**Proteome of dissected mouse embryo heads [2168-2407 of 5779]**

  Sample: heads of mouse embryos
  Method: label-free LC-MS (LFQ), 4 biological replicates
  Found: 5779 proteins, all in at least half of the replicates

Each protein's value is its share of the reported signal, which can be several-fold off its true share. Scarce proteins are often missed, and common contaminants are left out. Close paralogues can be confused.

| rank | gene name | accession | protein | amount (ppm) | found in |
| --- | --- | --- | --- | --- | --- |
| 2168 | Spc24 | Q9D083 | Kinetochore protein Spc24 | 39 | 4/4 |
| 2169 | Ep400 | Q8CHI8 | E1A-binding protein p400 | 39 | 4/4 |
| 2170 | Idh3g | P70404 | Isocitrate dehydrogenase [NAD] subunit gamma 1, mitochondrial | 39 | 4/4 |
| 2171 | Rcn2 | Q8BP92 | Reticulocalbin-2 | 39 | 4/4 |
| 2172 | Gcat | O88986 | 2-amino-3-ketobutyrate coenzyme A ligase, mitochondrial | 39 | 4/4 |
| 2173 | Colgalt1 | Q8K297 | Procollagen galactosyltransferase 1 | 39 | 4/4 |
| 2174 | Znrd2 | P56873 | Protein ZNRD2 | 39 | 4/4 |
| 2175 | Bacc1 | Q9DCT6 | BPTF-associated chromatin complex component 1 | 39 | 4/4 |
| 2176 | Scaf8 | Q6DID3 | SR-related and CTD-associated factor 8 | 39 | 4/4 |
| 2177 | Stk3 | Q9JI10 | Serine/threonine-protein kinase 3 | 39 | 4/4 |
| 2178 | IntS13 | Q8QZV7 | Integrator complex subunit 13 | 39 | 4/4 |
| 2179 | Ufl1 | Q8CCJ3 | E3 UFM1-protein ligase 1 | 39 | 4/4 |
| 2180 | Cox5b | P19536 | Cytochrome c oxidase subunit 5B, mitochondrial | 39 | 4/4 |
| 2181 | Ube2e3 | P52483 | Ubiquitin-conjugating enzyme E2 E3 | 39 | 4/4 |
| 2182 | Plpbp | Q9Z2Y8 | Pyridoxal phosphate homeostasis protein | 39 | 4/4 |
| 2183 | Sptbn2 | Q68FG2 | Spectrin beta chain | 39 | 4/4 |
| 2184 | Rnaseh2a | Q9CWY8 | Ribonuclease H2 subunit A | 39 | 4/4 |
| 2185 | Cpne3 | Q8BT60 | Copine-3 | 39 | 4/4 |
| 2186 | Hk1 | P17710 | Hexokinase-1 | 39 | 4/4 |
| 2187 | Naa35 | Q6PHQ8 | N-alpha-acetyltransferase 35, NatC auxiliary subunit | 39 | 4/4 |
| 2188 | Pigs | Q6PD26 | GPI-anchor transamidase component PIGS | 39 | 4/4 |
| 2189 | Thada | A8C756 | tRNA (32-2'-O)-methyltransferase regulator THADA | 39 | 4/4 |
| 2190 | Zc3h14 | Q8BJ05 | Zinc finger CCCH domain-containing protein 14 | 39 | 4/4 |
| 2191 | Thoc3 | Q8VE80 | THO complex subunit 3 | 39 | 4/4 |
| 2192 | Kat7 | Q5SVQ0 | Histone acetyltransferase KAT7 | 39 | 4/4 |
| 2193 | Rbm5 | Q91YE7 | RNA-binding protein 5 | 39 | 4/4 |
| 2194 | Bola2 | Q8BGS2 | BolA-like protein 2 | 39 | 4/4 |
| 2195 | Mon2 | Q80TL7 | Protein MON2 homolog | 38 | 4/4 |
| 2196 | Nipbl | Q6KCD5 | Nipped-B-like protein | 38 | 4/4 |
| 2197 | Plod3 | Q9R0E1 | Multifunctional procollagen lysine hydroxylase and glycosyltransferase LH3 | 38 | 4/4 |
| 2198 | Trmt6 | Q8CE96 | tRNA (adenine(58)-N(1))-methyltransferase non-catalytic subunit TRM6 | 38 | 4/4 |
| 2199 | Gja1 | P23242 | Gap junction alpha-1 protein | 38 | 4/4 |
| 2200 | Wdr70 | Q3TWF6 | WD repeat-containing protein 70 | 38 | 4/4 |
| 2201 | Polr2g | P62488 | DNA-directed RNA polymerase II subunit RPB7 | 38 | 4/4 |
| 2202 | Exosc5 | Q9CRA8 | Exosome complex component RRP46 | 38 | 4/4 |
| 2203 | Ncstn | P57716 | Nicastrin | 38 | 4/4 |
| 2204 | Ncln | Q8VCM8 | BOS complex subunit NCLN | 38 | 4/4 |
| 2205 | Apip | Q9WVQ5 | Methylthioribulose-1-phosphate dehydratase | 38 | 4/4 |
| 2206 | Anapc2 | Q8BZQ7 | Anaphase-promoting complex subunit 2 | 38 | 4/4 |
| 2207 | Atf7ip | Q7TT18 | Activating transcription factor 7-interacting protein 1 | 38 | 4/4 |
| 2208 | Ncbp2 | Q9CQ49 | Nuclear cap-binding protein subunit 2 | 38 | 4/4 |
| 2209 | Dusp9 | Q7TNL7 | Dual specificity protein phosphatase | 38 | 4/4 |
| 2210 | Sec16a | E9QAT4 | Protein transport protein Sec16A | 38 | 4/4 |
| 2211 | Aip | O08915 | AH receptor-interacting protein | 38 | 4/4 |
| 2212 | Melk | Q61846 | Maternal embryonic leucine zipper kinase | 38 | 4/4 |
| 2213 | Zranb2 | Q9R020 | Zinc finger Ran-binding domain-containing protein 2 | 38 | 4/4 |
| 2214 | Noc4l | Q8BHY2 | Nucleolar complex protein 4 homolog | 38 | 4/4 |
| 2215 | Aspscr1 | Q8VBT9 | Tether containing UBX domain for GLUT4 | 38 | 4/4 |
| 2216 | Tbc1d17 | Q8BYH7 | TBC1 domain family member 17 | 38 | 4/4 |
| 2217 | Ncbp3 | Q8BZR9 | Nuclear cap-binding protein subunit 3 | 38 | 4/4 |
| 2218 | Uqcr10 | Q8R1I1 | Cytochrome b-c1 complex subunit 9 | 38 | 4/4 |
| 2219 | Nacc1 | Q7TSZ8 | Nucleus accumbens-associated protein 1 | 38 | 4/4 |
| 2220 | Cdk7 | Q03147 | Cyclin-dependent kinase 7 | 38 | 4/4 |
| 2221 | Mre11 | Q61216 | Double-strand break repair protein MRE11 | 38 | 4/4 |
| 2222 | Orc3 | Q9JK30 | Origin recognition complex subunit 3 | 38 | 4/4 |
| 2223 | Surf6 | P70279 | Surfeit locus protein 6 | 38 | 4/4 |
| 2224 | Rprd1a | Q8VDS4 | Regulation of nuclear pre-mRNA domain-containing protein 1A | 38 | 4/4 |
| 2225 | Agk | Q9ESW4 | Acylglycerol kinase, mitochondrial | 38 | 4/4 |
| 2226 | Med17 | Q8VCD5 | Mediator of RNA polymerase II transcription subunit 17 | 38 | 4/4 |
| 2227 | Rras2 | P62071 | Ras-related protein R-Ras2 | 38 | 4/4 |
| 2228 | Utp4 | Q8R2N2 | U3 small nucleolar RNA-associated protein 4 homolog | 38 | 4/4 |
| 2229 | Tut4 | B2RX14 | Terminal uridylyltransferase 4 | 38 | 4/4 |
| 2230 | Ptbp3 | Q8BHD7 | Polypyrimidine tract-binding protein 3 | 38 | 4/4 |
| 2231 | Vasp | P70460 | Vasodilator-stimulated phosphoprotein | 38 | 4/4 |
| 2232 | Hspa4l | P48722 | Heat shock 70 kDa protein 4L | 37 | 4/4 |
| 2233 | Pcmt1 | P23506 | Protein-L-isoaspartate(D-aspartate) O-methyltransferase | 37 | 4/4 |
| 2234 | Dcaf8 | Q8N7N5 | DDB1- and CUL4-associated factor 8 | 37 | 4/4 |
| 2235 | Ltv1 | Q6NSQ7 | Protein LTV1 homolog | 37 | 4/4 |
| 2236 | Dnmt3b | O88509 | DNA (cytosine-5)-methyltransferase 3B | 37 | 4/4 |
| 2237 | Fnta | Q61239 | Protein farnesyltransferase/geranylgeranyltransferase type-1 subunit alpha | 37 | 4/4 |
| 2238 | Rps6ka1 | P18653 | Ribosomal protein S6 kinase alpha-1 | 37 | 4/4 |
| 2239 | Pbk | Q9JJ78 | Lymphokine-activated killer T-cell-originated protein kinase | 37 | 4/4 |
| 2240 | Gtf3c5 | Q8R2T8 | General transcription factor 3C polypeptide 5 | 37 | 4/4 |
| 2241 | Abcf3 | Q8K268 | ATP-binding cassette sub-family F member 3 | 37 | 4/4 |
| 2242 | Pmm2 | Q9Z2M7 | Phosphomannomutase 2 | 37 | 4/4 |
| 2243 | Polr1e | Q8K202 | DNA-directed RNA polymerase I subunit RPA49 | 37 | 4/4 |
| 2244 | Ccdc22 | Q9JIG7 | Coiled-coil domain-containing protein 22 | 37 | 4/4 |
| 2245 | Psme3ip1 | Q91WE2 | PSME3-interacting protein | 37 | 4/4 |
| 2246 | Hmox2 | O70252 | Heme oxygenase 2 | 37 | 4/4 |
| 2247 | Wdr11 | Q8K1X1 | WD repeat-containing protein 11 | 37 | 4/4 |
| 2248 | Fbxo22 | Q78JE5 | F-box only protein 22 | 37 | 4/4 |
| 2249 | Tmem167a | Q9CR64 | Protein kish-A | 37 | 4/4 |
| 2250 | Pdk3 | Q922H2 | [Pyruvate dehydrogenase (acetyl-transferring)] kinase isozyme 3, mitochondrial | 37 | 4/4 |
| 2251 | Anln | Q8K298 | Anillin | 37 | 4/4 |
| 2252 | Smarcal1 | Q8BJL0 | SWI/SNF-related matrix-associated actin-dependent regulator of chromatin subfamily A-like protein 1 | 37 | 4/4 |
| 2253 | Lsm8 | Q6ZWM4 | U6 snRNA-associated Sm-like protein LSm8 | 37 | 4/4 |
| 2254 | Top3b | Q9Z321 | DNA topoisomerase 3-beta-1 | 37 | 4/4 |
| 2255 | Exosc4 | Q921I9 | Exosome complex component RRP41 | 37 | 4/4 |
| 2256 | Mrps9 | Q9D7N3 | Small ribosomal subunit protein uS9m | 37 | 4/4 |
| 2257 | Spc25 | Q3UA16 | Kinetochore protein Spc25 | 37 | 4/4 |
| 2258 | Rbm6 | S4R1W5 | RNA binding motif protein 6 | 37 | 4/4 |
| 2259 | Polr2c | P97760 | DNA-directed RNA polymerase II subunit RPB3 | 37 | 4/4 |
| 2260 | Ankfy1 | Q810B6 | Rabankyrin-5 | 37 | 4/4 |
| 2261 | Tsg101 | Q61187 | Tumor susceptibility gene 101 protein | 37 | 4/4 |
| 2262 | Lamp2 | P17047 | Lysosome-associated membrane glycoprotein 2 | 37 | 4/4 |
| 2263 | Tarbp2 | P97473 | RISC-loading complex subunit TARBP2 | 37 | 4/4 |
| 2264 | Cnot3 | Q8K0V4 | CCR4-NOT transcription complex subunit 3 | 37 | 4/4 |
| 2265 | Rbpms | Q9WVB0 | RNA-binding protein with multiple splicing | 36 | 4/4 |
| 2266 | 1810009A15Rik | Q9D937 | Uncharacterized protein C11orf98 homolog | 36 | 4/4 |
| 2267 | Dck | P43346 | Deoxycytidine kinase | 36 | 4/4 |
| 2268 | Ythdf1 | P59326 | YTH domain-containing family protein 1 | 36 | 4/4 |
| 2269 | Cops7b | Q8BV13 | COP9 signalosome complex subunit 7b | 36 | 4/4 |
| 2270 | Cnot10 | Q8BH15 | CCR4-NOT transcription complex subunit 10 | 36 | 4/4 |
| 2271 | Emsy | Q8BMB0 | BRCA2-interacting transcriptional repressor EMSY | 36 | 4/4 |
| 2272 | Qtrt1 | Q9JMA2 | Queuine tRNA-ribosyltransferase catalytic subunit 1 | 36 | 4/4 |
| 2273 | Lpcat1 | Q3TFD2 | Lysophosphatidylcholine acyltransferase 1 | 36 | 4/4 |
| 2274 | Sec11a | Q9R0P6 | Signal peptidase complex catalytic subunit SEC11A | 36 | 4/4 |
| 2275 | Bcl2l13 | P59017 | Bcl-2-like protein 13 | 36 | 4/4 |
| 2276 | C3 | P01027 | Complement C3 | 36 | 4/4 |
| 2277 | Incenp | Q9WU62 | Inner centromere protein | 36 | 4/4 |
| 2278 | Cryz | P47199 | Quinone oxidoreductase | 36 | 4/4 |
| 2279 | Yars2 | Q8BYL4 | Tyrosine--tRNA ligase, mitochondrial | 36 | 4/4 |
| 2280 | Mob4 | Q6PEB6 | MOB-like protein phocein | 36 | 4/4 |
| 2281 | Fbxw11 | Q5SRY7 | F-box/WD repeat-containing protein 11 | 36 | 4/4 |
| 2282 | Mettl3 | A0A0R4J041 | mRNA m(6)A methyltransferase | 36 | 4/4 |
| 2283 | Bcat2 | O35855 | Branched-chain-amino-acid aminotransferase, mitochondrial | 36 | 4/4 |
| 2284 | Supt4h1b/Supt4h1a | Q9Z199 | Transcription elongation factor SPT4-B | 36 | 3/4 |
| 2285 | Nsd1 | O88491 | Histone-lysine N-methyltransferase, H3 lysine-36 specific | 36 | 4/4 |
| 2286 | Alg2 | Q9DBE8 | Alpha-1,3/1,6-mannosyltransferase ALG2 | 36 | 4/4 |
| 2287 | Brd2 | Q7JJ13 | Bromodomain-containing protein 2 | 36 | 4/4 |
| 2288 | Cdca8 | Q8BHX3 | Borealin | 36 | 4/4 |
| 2289 | Igf1r | Q60751 | Insulin-like growth factor 1 receptor | 36 | 4/4 |
| 2290 | Ist1 | Q9CX00 | IST1 homolog | 36 | 4/4 |
| 2291 | Rock2 | F8VPK5 | Rho-associated protein kinase | 36 | 4/4 |
| 2292 | Ugp2 | Q91ZJ5 | UTP--glucose-1-phosphate uridylyltransferase | 36 | 4/4 |
| 2293 | Kdm3a | Q6PCM1 | Lysine-specific demethylase 3A | 36 | 4/4 |
| 2294 | Ndufv2 | Q9D6J6 | NADH dehydrogenase [ubiquinone] flavoprotein 2, mitochondrial | 36 | 4/4 |
| 2295 | Atp6v1c1 | Q9Z1G3 | V-type proton ATPase subunit C 1 | 36 | 4/4 |
| 2296 | Ascc3 | E9PZJ8 | Activating signal cointegrator 1 complex subunit 3 | 36 | 4/4 |
| 2297 | Ccnh | Q61458 | Cyclin-H | 36 | 4/4 |
| 2298 | Wipi2 | Q80W47 | WD repeat domain phosphoinositide-interacting protein 2 | 36 | 4/4 |
| 2299 | Psmg3 | Q9CZH3 | Proteasome assembly chaperone 3 | 36 | 4/4 |
| 2300 | Hspbap1 | Q8BK58 | HSPB1-associated protein 1 | 36 | 4/4 |
| 2301 | Ddx51 | Q6P9R1 | ATP-dependent RNA helicase DDX51 | 35 | 4/4 |
| 2302 | Cnot2 | Q8C5L3 | CCR4-NOT transcription complex subunit 2 | 35 | 4/4 |
| 2303 | Arhgef1 | Q61210 | Rho guanine nucleotide exchange factor 1 | 35 | 4/4 |
| 2304 | Ythdc1 | E9Q5K9 | YTH domain-containing protein 1 | 35 | 4/4 |
| 2305 | Ero1a | Q8R180 | ERO1-like protein alpha | 35 | 4/4 |
| 2306 | Pbx2 | O35984 | Pre-B-cell leukemia transcription factor 2 | 35 | 4/4 |
| 2307 | Psme2 | P97372 | Proteasome activator complex subunit 2 | 35 | 4/4 |
| 2308 | Dcp1a | Q91YD3 | mRNA-decapping enzyme 1A | 35 | 4/4 |
| 2309 | Gstm1 | P10649 | Glutathione S-transferase Mu 1 | 35 | 4/4 |
| 2310 | Cdk9 | Q99J95 | Cyclin-dependent kinase 9 | 35 | 4/4 |
| 2311 | Hirip3 | Q8BLH7 | HIRA-interacting protein 3 | 35 | 4/4 |
| 2312 | Crip2 | Q9DCT8 | Cysteine-rich protein 2 | 35 | 4/4 |
| 2313 | Ppp4r1 | Q8K2V1 | Serine/threonine-protein phosphatase 4 regulatory subunit 1 | 35 | 4/4 |
| 2314 | Tubgcp2 | Q921G8 | Gamma-tubulin complex component 2 | 35 | 4/4 |
| 2315 | Polr1g | Q76KJ5 | DNA-directed RNA polymerase I subunit RPA34 | 35 | 4/4 |
| 2316 | Mnat1 | P51949 | CDK-activating kinase assembly factor MAT1 | 35 | 4/4 |
| 2317 | Plekha5 | E9Q6H8 | Pleckstrin homology domain containing, family A member 5 | 35 | 4/4 |
| 2318 | Mrps22 | Q9CXW2 | Small ribosomal subunit protein mS22 | 35 | 4/4 |
| 2319 | Mri1 | Q9CQT1 | Methylthioribose-1-phosphate isomerase | 35 | 4/4 |
| 2320 | Tnks1bp1 | P58871 | 182 kDa tankyrase-1-binding protein | 35 | 4/4 |
| 2321 | Mical1 | Q8VDP3 | [F-actin]-monooxygenase MICAL1 | 35 | 4/4 |
| 2322 | Cdkn2aip | Q8BI72 | CDKN2A-interacting protein | 35 | 4/4 |
| 2323 | Map2k4 | P47809 | Dual specificity mitogen-activated protein kinase kinase 4 | 35 | 4/4 |
| 2324 | Arpc5l | Q9D898 | Actin-related protein 2/3 complex subunit 5-like protein | 35 | 4/4 |
| 2325 | Pola2 | P33611 | DNA polymerase alpha subunit B | 35 | 4/4 |
| 2326 | Spcs1 | Q9D958 | Signal peptidase complex subunit 1 | 35 | 4/4 |
| 2327 | Ndufs4 | Q9CXZ1 | NADH dehydrogenase [ubiquinone] iron-sulfur protein 4, mitochondrial | 35 | 4/4 |
| 2328 | Spcs3 | Q6ZWQ7 | Signal peptidase complex subunit 3 | 34 | 4/4 |
| 2329 | Ube3c | Q80U95 | Ubiquitin-protein ligase E3C | 34 | 4/4 |
| 2330 | Polr2l | P62876 | DNA-directed RNA polymerases I, II, and III subunit RPABC5 | 34 | 4/4 |
| 2331 | Map7d1 | A2AJI0 | MAP7 domain-containing protein 1 | 34 | 4/4 |
| 2332 | Nedd4l | Q8CFI0 | E3 ubiquitin-protein ligase NEDD4-like | 34 | 4/4 |
| 2333 | Spart | Q8R1X6 | Spartin | 34 | 4/4 |
| 2334 | Src | P05480 | Proto-oncogene tyrosine-protein kinase Src | 34 | 4/4 |
| 2335 | Ndufab1 | Q9CR21 | Acyl carrier protein, mitochondrial | 34 | 4/4 |
| 2336 | Mylk | Q6PDN3 | Myosin light chain kinase, smooth muscle | 34 | 3/4 |
| 2337 | Polr3a | B2RXC6 | DNA-directed RNA polymerase | 34 | 4/4 |
| 2338 | Ctcf | Q61164 | Transcriptional repressor CTCF | 34 | 4/4 |
| 2339 | Itch | Q8C863 | E3 ubiquitin-protein ligase Itchy | 34 | 4/4 |
| 2340 | Dhrs1 | Q99L04 | Dehydrogenase/reductase SDR family member 1 | 34 | 4/4 |
| 2341 | Mybpc3 | O70468 | Myosin-binding protein C, cardiac-type | 34 | 3/4 |
| 2342 | Mtx2 | O88441 | Metaxin-2 | 34 | 4/4 |
| 2343 | Efl1 | Q8C0D5 | Elongation factor-like GTPase 1 | 34 | 4/4 |
| 2344 | Ppm1a | P49443 | Protein phosphatase 1A | 34 | 4/4 |
| 2345 | Senp3 | Q9EP97 | Sentrin-specific protease 3 | 34 | 4/4 |
| 2346 | Edc3 | Q8K2D3 | Enhancer of mRNA-decapping protein 3 | 34 | 4/4 |
| 2347 | Bckdha | P50136 | 2-oxoisovalerate dehydrogenase subunit alpha, mitochondrial | 34 | 4/4 |
| 2348 | Ptp4a2 | O70274 | Protein tyrosine phosphatase type IVA 2 | 34 | 4/4 |
| 2349 | Flot2 | Q60634 | Flotillin-2 | 34 | 4/4 |
| 2350 | Tamm41 | Q3TUH1 | Phosphatidate cytidylyltransferase, mitochondrial | 34 | 4/4 |
| 2351 | Rrp7a | Q9D1C9 | Ribosomal RNA-processing protein 7 homolog A | 34 | 4/4 |
| 2352 | Dnaaf5 | B9EJR8 | Dynein axonemal assembly factor 5 | 34 | 4/4 |
| 2353 | Cadm1 | Q8R5M8 | Cell adhesion molecule 1 | 34 | 4/4 |
| 2354 | Ddx3y | Q62095 | ATP-dependent RNA helicase DDX3Y | 34 | 4/4 |
| 2355 | Tsen34 | Q8BMZ5 | tRNA-splicing endonuclease subunit Sen34 | 34 | 4/4 |
| 2356 | Tmem209 | Q8BRG8 | Transmembrane protein 209 | 34 | 4/4 |
| 2357 | Ltn1 | Q6A009 | E3 ubiquitin-protein ligase listerin | 34 | 4/4 |
| 2358 | Ptpn13 | Q64512 | Tyrosine-protein phosphatase non-receptor type 13 | 34 | 4/4 |
| 2359 | Mapkapk2 | P49138 | MAP kinase-activated protein kinase 2 | 34 | 4/4 |
| 2360 | Tm9sf4 | Q8BH24 | Transmembrane 9 superfamily member 4 | 34 | 4/4 |
| 2361 | Ociad1 | Q9CRD0 | OCIA domain-containing protein 1 | 34 | 4/4 |
| 2362 | Nelfcd | Q922L6 | Negative elongation factor D | 33 | 4/4 |
| 2363 | Nck1 | Q99M51 | SH2/SH3 adapter protein Nck1 | 33 | 4/4 |
| 2364 | Nfyc | P70353 | Nuclear transcription factor Y subunit gamma | 33 | 4/4 |
| 2365 | Rsu1 | Q01730 | Ras suppressor protein 1 | 33 | 4/4 |
| 2366 | Zc3hc1 | Q80YV2 | Zinc finger C3HC-type protein 1 | 33 | 4/4 |
| 2367 | Fis1 | Q9CQ92 | Mitochondrial fission 1 protein | 33 | 4/4 |
| 2368 | Ppip5k2 | Q6ZQB6 | Inositol hexakisphosphate and diphosphoinositol-pentakisphosphate kinase 2 | 33 | 4/4 |
| 2369 | Prune1 | Q8BIW1 | Exopolyphosphatase PRUNE1 | 33 | 4/4 |
| 2370 | Larp4b | Q6A0A2 | La-related protein 4B | 33 | 4/4 |
| 2371 | Adissp | Q9D1K7 | Adipose-secreted signaling protein | 33 | 4/4 |
| 2372 | Pum2 | Q3UR91 | Pumilio RNA-binding family member 2 | 33 | 4/4 |
| 2373 | Orc1 | Q9Z1N2 | Origin recognition complex subunit 1 | 33 | 4/4 |
| 2374 | Pea15 | Q62048 | Astrocytic phosphoprotein PEA-15 | 33 | 4/4 |
| 2375 | Atl2 | Q6PA06 | Atlastin-2 | 33 | 4/4 |
| 2376 | As3mt | Q91WU5 | Arsenite methyltransferase | 33 | 4/4 |
| 2377 | Mrps27 | Q8BK72 | Small ribosomal subunit protein mS27 | 33 | 4/4 |
| 2378 | Ppp2ca | P63330 | Serine/threonine-protein phosphatase 2A catalytic subunit alpha isoform | 33 | 4/4 |
| 2379 | Safb2 | Q80YR5 | Scaffold attachment factor B2 | 33 | 4/4 |
| 2380 | Parn | Q8VDG3 | Poly(A)-specific ribonuclease PARN | 33 | 4/4 |
| 2381 | Saal1 | Q9D2C2 | Protein SAAL1 | 33 | 4/4 |
| 2382 | Ndc80 | Q9D0F1 | Kinetochore protein NDC80 homolog | 33 | 4/4 |
| 2383 | Fkbp10 | Q61576 | Peptidyl-prolyl cis-trans isomerase FKBP10 | 33 | 4/4 |
| 2384 | Kdm5c | P41230 | Lysine-specific demethylase 5C | 33 | 4/4 |
| 2385 | Ankhd1 | E9Q1M6 | Ankyrin repeat and KH domain containing 1 | 33 | 4/4 |
| 2386 | Rbbp5 | Q8BX09 | Retinoblastoma-binding protein 5 | 33 | 4/4 |
| 2387 | Ep300 | B2RWS6 | Histone acetyltransferase p300 | 33 | 4/4 |
| 2388 | Rab3gap2 | Q8BMG7 | Rab3 GTPase-activating protein non-catalytic subunit | 33 | 4/4 |
| 2389 | Pip4p2 | Q9CZX7 | Type 2 phosphatidylinositol 4,5-bisphosphate 4-phosphatase | 33 | 4/4 |
| 2390 | Phactr4 | Q501J7 | Phosphatase and actin regulator 4 | 33 | 4/4 |
| 2391 | Ate1 | Q9Z2A5 | Arginyl-tRNA--protein transferase 1 | 33 | 4/4 |
| 2392 | Znf516 | Q7TSH3 | Zinc finger protein 516 | 33 | 4/4 |
| 2393 | Mrpl15 | Q9CPR5 | Large ribosomal subunit protein uL15m | 33 | 4/4 |
| 2394 | Amot | Q8VHG2 | Angiomotin | 33 | 4/4 |
| 2395 | Mpi | Q924M7 | Mannose-6-phosphate isomerase | 32 | 4/4 |
| 2396 | Ipo8 | Q7TMY7 | Importin-8 | 32 | 4/4 |
| 2397 | Rpap1 | Q80TE0 | RNA polymerase II-associated protein 1 | 32 | 4/4 |
| 2398 | Marchf5 | Q3KNM2 | E3 ubiquitin-protein ligase MARCHF5 | 32 | 4/4 |
| 2399 | Impact | O55091 | Protein IMPACT | 32 | 4/4 |
| 2400 | Mthfd2 | P18155 | Bifunctional methylenetetrahydrofolate dehydrogenase/cyclohydrolase, mitochondrial | 32 | 4/4 |
| 2401 | Imp3 | Q921Y2 | U3 small nucleolar ribonucleoprotein protein IMP3 | 32 | 4/4 |
| 2402 | Myl12a | Q6ZWQ9 | Myosin, light chain 12A, regulatory, non-sarcomeric | 32 | 4/4 |
| 2403 | Rap1b | Q99JI6 | Ras-related protein Rap-1b | 32 | 4/4 |
| 2404 | Mrpl13 | Q9D1P0 | Large ribosomal subunit protein uL13m | 32 | 4/4 |
| 2405 | Sbno1 | Q689Z5 | Protein strawberry notch homolog 1 | 32 | 4/4 |
| 2406 | Arpc1b | Q9WV32 | Actin-related protein 2/3 complex subunit 1B | 32 | 4/4 |
| 2407 | Tbrg4 | Q91YM4 | FAST kinase domain-containing protein 4 | 32 | 4/4 |